Title: Proteome of shoots from 5-day-old barley seedlings grown on plain agar (rows 1–250 of 1756)

Shoots were harvested from barley (Hordeum vulgare, cultivar Golden Promise) seedlings grown for five days on 1% agar without nutrient medium, under a 14 h light / 10 h dark cycle. They serve as untreated controls in an experiment testing a 7 mT magnetic field on seedling growth. Whole shoots were ground and their proteins quantified by label-free shotgun mass spectrometry.

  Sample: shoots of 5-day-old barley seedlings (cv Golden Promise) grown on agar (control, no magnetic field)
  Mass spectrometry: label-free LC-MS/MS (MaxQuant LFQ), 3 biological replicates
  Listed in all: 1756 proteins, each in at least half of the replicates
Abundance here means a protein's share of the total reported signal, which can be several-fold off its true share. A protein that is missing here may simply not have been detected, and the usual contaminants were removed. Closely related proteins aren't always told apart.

Gene or accession	Name	Abundance (%)
rbcL	Ribulose bisphosphate carboxylase large chain	3.8
A0A287VF68	Uncharacterized protein	2
M0WNE6	Uncharacterized protein	1.5
atpB	ATP synthase subunit beta, chloroplastic	1.3
A0A287TAF4	Histone H4	1.2
F2D884	Predicted protein	1.2
F2CRF1	Predicted protein	1.1
A0A287H0L0	Uncharacterized protein	1.1
A0A287RR43	Uncharacterized protein	1
F2CYY4	Predicted protein	0.91
atpA	ATP synthase subunit alpha, chloroplastic	0.9
A0A287NMP7	Ribulose bisphosphate carboxylase/oxygenase activase, chloroplastic	0.89
A0A287JES9	Adenosylhomocysteinase	0.87
F2D6I8	Glyceraldehyde-3-phosphate dehydrogenase	0.86
A0A287TTB0	Phosphoglycerate kinase	0.83
A0A287GJ58	ATP synthase subunit beta	0.82
A0A287LZY0	Uncharacterized protein	0.8
A0A287M5E2	Fructose-bisphosphate aldolase	0.8
A0A287Q728	Uncharacterized protein	0.76
A0A287U748	Elongation factor Tu	0.73
M0XLC4	Uncharacterized protein	0.72
tua4	Tubulin alpha chain	0.65
atp1	ATP synthase subunit alpha	0.63
A0A287Q9M9	Uncharacterized protein	0.6
F2CWD2	Lipoxygenase	0.58
F2D3J2	Ribulose bisphosphate carboxylase small chain	0.58
F2DY59	Predicted protein	0.55
M0Z2X3	Phosphoglycerate kinase	0.54
A0A287VK33	Uncharacterized protein	0.53
F2CRM1	S-adenosylmethionine synthase	0.49
F2E7Z5	Germin-like protein	0.47
F2CRK1	33 kDa subunit of oxygen evolving system of photosystem II	0.46
A0A287S5U2	UTP--glucose-1-phosphate uridylyltransferase	0.46
A0A287PQV9	Uncharacterized protein	0.46
tub3	Tubulin beta chain	0.44
M0WLI6	phosphoglycerate mutase (2,3-diphosphoglycerate-independent)	0.44
A0A287NWD9	Protein disulfide-isomerase	0.43
A0A287XP46	Uncharacterized protein	0.43
M0XFC6	Uncharacterized protein	0.43
F2D714	Glyceraldehyde-3-phosphate dehydrogenase	0.43
F2CPL1	Predicted protein	0.42
M0XJL4	Uncharacterized protein	0.42
F2DIC8	Predicted protein	0.42
M0WF40	Elongation factor 1-gamma 2	0.42
F2D483	40S ribosomal protein S8	0.42
F2ELD1	Fructose-bisphosphate aldolase	0.41
M0X5Z1	Uncharacterized protein	0.41
F2E328	Histone H2B	0.41
LOC123439206	Nucleoside diphosphate kinase	0.41
psbD	Photosystem II D2 protein	0.41
M0XQ24	Uncharacterized protein	0.4
F2EG53	Predicted protein	0.39
A0A287I5I5	Uncharacterized protein	0.39
A0A287XXN6	Uncharacterized protein	0.39
A0A287VHY2	Acid phosphatase	0.38
A0A287P7E4	Elongation factor 1-alpha	0.38
A0A287S876	Uncharacterized protein	0.37
A0A287TCL5	Peptidyl-prolyl cis-trans isomerase	0.37
A0A287IDA5	Uncharacterized protein	0.37
A0A287QUI2	Uncharacterized protein	0.37
A0A287SSS3	Uncharacterized protein	0.35
F2D4W6	Malate dehydrogenase	0.34
A0A287WK03	Uncharacterized protein	0.34
psbB	Photosystem II CP47 reaction center protein	0.33
A0A287JQB4	Uncharacterized protein	0.33
F2DWT1	Predicted protein	0.32
F2D6R8	Fructose-bisphosphate aldolase	0.31
LOC123403853	ADP/ATP translocase	0.31
M0YMF1	Tubulin alpha chain	0.31
A0A287MUJ8	Uncharacterized protein	0.31
A0A287PL95	Uncharacterized protein	0.31
F2D4L0	glutathione transferase	0.31
F2DTT4	2-Cys peroxiredoxin BAS1, chloroplastic	0.3
F2DQ23	Phenylalanine ammonia-lyase	0.3
A0A287S913	Uncharacterized protein	0.29
F2DCK0	Vacuolar proton pump subunit B	0.28
A0A287XN12	Uncharacterized protein	0.28
A0A287WM51	Chlorophyll a-b binding protein, chloroplastic	0.28
A0A287Q8Z0	Uncharacterized protein	0.28
GST6	Glutathione transferase	0.28
A0A287FYT0	Uncharacterized protein	0.28
A0A287PJJ4	40S ribosomal protein S3a	0.27
F2D5M3	Predicted protein	0.26
F2DIR3	40S ribosomal protein S4	0.26
M0WVM3	Lipoxygenase	0.25
psbC	Photosystem II CP43 reaction center protein	0.25
A0A287H7K2	Uncharacterized protein	0.25
F2DSU6	Predicted protein	0.25
F2D5Z0	UDP-glucuronate decarboxylase	0.24
M0X3R2	14-3-3 domain-containing protein	0.23
A0A287U6A1	Uncharacterized protein	0.23
M0VZB7	Uncharacterized protein	0.23
F2DBD4	60S acidic ribosomal protein P0	0.23
F2D0E7	UDP-glucose 6-dehydrogenase	0.23
M0WRG0	Lipoxygenase	0.22
A0A287K550	Uncharacterized protein	0.22
A0A287SQZ2	Methylenetetrahydrofolate reductase	0.22
F2D5G5	Predicted protein	0.22
A0A287F6T5	Uncharacterized protein	0.21
M0YIA7	Isocitrate dehydrogenase	0.21
LOC123411665	Plastocyanin	0.21
F2CQK2	NADPH-protochlorophyllide oxidoreductase	0.21
A0A287H7K0	Uncharacterized protein	0.2
D2KZ38	Predicted protein	0.2
M0WRL0	Glutamine synthetase	0.2
A0A287M2L0	Uncharacterized protein	0.2
M0UM98	Uncharacterized protein	0.19
A0A287NMW1	Uncharacterized protein	0.19
M0YJN2	Uncharacterized protein	0.19
F2E598	Predicted protein	0.19
M0UL57	Eukaryotic translation initiation factor 5A	0.19
A0A287VV58	Uncharacterized protein	0.19
F2CWJ3	Glyceraldehyde-3-phosphate dehydrogenase	0.19
A0A287SS50	Uncharacterized protein	0.19
F2CRK3	Predicted protein	0.19
LOC123401542	Geranylgeranyl diphosphate reductase, chloroplastic	0.18
F2D927	H(+)-exporting diphosphatase	0.18
A0A287L780	Malate dehydrogenase	0.18
A0A287JEY2	Serine hydroxymethyltransferase	0.18
M0Z4I5	Uncharacterized protein	0.18
A0A287T8X2	Catalase	0.17
A0A287ISF7	Uncharacterized protein	0.17
A0A287X5U8	Uncharacterized protein	0.17
A0A287TGW6	Uncharacterized protein	0.17
F2DVU2	60S ribosomal protein L13	0.17
M0WFD2	Heat shock 70 kDa protein, mitochondrial	0.17
F2DDP7	Predicted protein	0.17
M0VF49	6-phosphogluconate dehydrogenase, decarboxylating	0.17
A0A287DV89	Uncharacterized protein	0.16
A0A287KC03	Uncharacterized protein	0.16
A0A287EF32	Peptidyl-prolyl cis-trans isomerase	0.16
A0A287N0I1	Ribonuclease	0.16
A0A287KUR3	ATP citrate synthase	0.16
M0UFX2	Uncharacterized protein	0.16
M0UZ78	20 kDa chaperonin, chloroplastic	0.16
A0A287Q7C7	Uncharacterized protein	0.16
A0A287N7K1	Serine hydroxymethyltransferase	0.16
A0A287NBZ8	Chlorophyll a-b binding protein, chloroplastic	0.15
A0A287H8R8	Uncharacterized protein	0.15
A0A287JG07	Plasma membrane ATPase	0.15
A0A287J8A4	Uncharacterized protein	0.15
A0A287FCB1	Uncharacterized protein	0.15
A0A287P2Y9	Uncharacterized protein	0.15
F2D5L5	tricin synthase	0.14
M0V292	Uncharacterized protein	0.14
M0YPY5	Ferredoxin--NADP reductase, chloroplastic	0.14
A0A2R9IMA9	Uncharacterized protein	0.14
F2CYR6	Predicted protein	0.14
A0A287QLG6	Uncharacterized protein	0.14
J7GP58	Sucrose:fructan 6-fructosyltransferase	0.14
psbA	Photosystem II protein D1	0.14
A0A287PHL1	Uncharacterized protein	0.14
A0A287GTQ9	V-type proton ATPase subunit C	0.14
M0XW49	Uncharacterized protein	0.14
A0A287MSE0	Uncharacterized protein	0.14
A0A287PQY8	40S ribosomal protein SA	0.14
A0A287JHF7	D-3-phosphoglycerate dehydrogenase	0.14
F2DHV6	Co-chaperone protein p23	0.13
A0A287PRJ1	Uncharacterized protein	0.13
M0VD47	Uncharacterized protein	0.13
F2DY31	Predicted protein	0.13
M0XWV5	Uncharacterized protein	0.13
bamy1	Beta-amylase	0.13
A0A287FCC2	Uncharacterized protein	0.13
F2CVI3	inorganic diphosphatase	0.13
A0A287WPQ1	60S ribosomal protein L27	0.13
F2DDU3	20 kDa chaperonin, chloroplastic	0.13
A0A287WMW8	Uncharacterized protein	0.12
F2DHH7	Superoxide dismutase	0.12
A0A287VP41	Profilin	0.12
LOC123412380	Delta-aminolevulinic acid dehydratase	0.12
A0A287SHT8	Tubulin beta chain	0.12
M0YNU3	Lipoxygenase	0.12
M0Y1W3	AAA+ ATPase domain-containing protein	0.12
A0A287UP01	Glutamine synthetase	0.12
F2DLH9	Large ribosomal subunit protein uL3c	0.12
A0A287GP94	Uncharacterized protein	0.12
A0A287FQR2	Ribosomal protein	0.12
M0UVJ7	Uncharacterized protein	0.12
A0A287WX12	Glyceraldehyde-3-phosphate dehydrogenase	0.12
F2DEW5	Predicted protein	0.12
F2D6Q1	Chlorophyll a-b binding protein, chloroplastic	0.12
A0A287R7R3	Uncharacterized protein	0.11
EFTS	Elongation factor Ts, mitochondrial	0.11
A0A287M1P5	Alpha-1,4 glucan phosphorylase	0.11
A0A287HTA9	Chlorophyll a-b binding protein, chloroplastic	0.11
petA	Cytochrome f	0.11
A0A287EKB5	Uncharacterized protein	0.11
A0A287V7D1	Aconitate hydratase	0.11
A0A287PU20	Aconitate hydratase	0.11
A0A287H264	40S ribosomal protein S6	0.11
PFP-ALPHA	Pyrophosphate--fructose 6-phosphate 1-phosphotransferase subunit alpha	0.11
A0A287L247	Uncharacterized protein	0.11
F2D355	40S ribosomal protein S16	0.1
A0A287GP95	Malate dehydrogenase	0.1
F2E9F1	Chlorophyll a-b binding protein, chloroplastic	0.1
M0XGG9	Actin	0.1
M0YAP1	Uncharacterized protein	0.1
A0A287DTW2	Uncharacterized protein	0.1
F2CVN4	Predicted protein	0.1
A0A287P7Q0	Uncharacterized protein	0.1
F2CT57	Predicted protein	0.1
M0URS7	Uncharacterized protein	0.1
A0A287T3T5	Uncharacterized protein	0.1
F2D6E2	Predicted protein	0.1
F2CWY5	Chlorophyll a-b binding protein, chloroplastic	0.1
A0A287EZQ9	Uncharacterized protein	0.1
M0Y1R9	Lipoxygenase	0.1
A0A287FAD4	Uncharacterized protein	0.099
F2CQ27	GTP-binding nuclear protein	0.099
M0YVB7	Translation elongation factor EF1B beta/delta subunit guanine nucleotide exchange domain-containing protein	0.099
F2DQP5	Annexin	0.099
A0A287WXF2	Uncharacterized protein	0.098
M0XLU3	Tryptophan synthase	0.098
psaB	Photosystem I P700 chlorophyll a apoprotein A2	0.098
A0A287MQ02	Uncharacterized protein	0.097
A0A287HWS1	Uncharacterized protein	0.097
A0A287E519	Uncharacterized protein	0.097
A0A287X9F8	Uncharacterized protein	0.096
A0A287LUS2	Uncharacterized protein	0.095
A0A287K666	Uncharacterized protein	0.094
F2CS83	Sedoheptulose-1,7-bisphosphatase, chloroplastic	0.094
A0A287HGF8	Uncharacterized protein	0.094
A0A287F5Q4	Uncharacterized protein	0.094
A0A287I4I9	(S)-2-hydroxy-acid oxidase	0.093
F2EFD1	40S ribosomal protein S27	0.093
F2CR56	phosphoenolpyruvate carboxylase	0.092
A0A287V2G5	Uncharacterized protein	0.092
A0A287RXA5	Uncharacterized protein	0.092
PFP-BETA	Pyrophosphate--fructose 6-phosphate 1-phosphotransferase subunit beta	0.092
A0A287EWS7	Uncharacterized protein	0.091
M0VRL8	Glycine cleavage system P protein	0.09
F2DVK7	Predicted protein	0.09
F2CWX3	hydroperoxide dehydratase	0.089
A0A287R6B4	Polyadenylate-binding protein	0.089
A0A287SPG0	Uncharacterized protein	0.089
A0A287WBH8	Uncharacterized protein	0.088
F2D4N5	4-hydroxy-7-methoxy-3-oxo-3,4-dihydro-2H-1,4-benzoxazin-2-yl glucosidebeta-D-glucosidase	0.088
A0A287GSJ3	Uncharacterized protein	0.087
Q9XEI3	Beta-D-glucan exohydrolase isoenzyme ExoI	0.087
A0A287PM62	Phosphoserine aminotransferase	0.086
F2CRI1	Dihydrolipoyl dehydrogenase	0.086
A0A287LML9	Aspartate aminotransferase	0.086
A0A287WNG9	Superoxide dismutase	0.086
F2EJP2	Photosystem I reaction center subunit II, chloroplastic	0.085
A0A287NVR9	Uncharacterized protein	0.085
A0A287P4C4	40S ribosomal protein S7	0.085
F2DTB2	Predicted protein	0.084
F2DQB8	T-complex protein 1 subunit delta	0.084
F2EG94	40S ribosomal protein S7	0.084

Rubisco large chain is the most abundant protein, and Rubisco activase, the Rubisco small chain, chloroplast ATP synthase subunits, the oxygen-evolving 33 kDa protein and photosystem II D2 also rank high, as expected for young green leaves. Glycolytic and Calvin-cycle enzymes, tubulins and histones complete the top of the list. Many abundant entries carry only uncharacterized or predicted-protein annotations in the barley database.